## FTN_0911 (Glycosyl hydrolases family 31 protein), Francisella tularensis

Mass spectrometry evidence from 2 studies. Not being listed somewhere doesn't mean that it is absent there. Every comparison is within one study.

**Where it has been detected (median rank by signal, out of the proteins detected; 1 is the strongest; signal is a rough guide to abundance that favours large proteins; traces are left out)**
- cultured cells [rank 140 of 1300 (1 study)]

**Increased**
- lpxD1 null mutant vs wild type, both at 18 °C — membrane-enriched fraction of Francisella tularensis subsp. novicida U112 cultures — 1.6x (n=3)
- lpxD1 null mutant vs wild type, both at 21 °C — membrane-enriched fraction of Francisella tularensis subsp. novicida U112 cultures — 3.1x (n=3)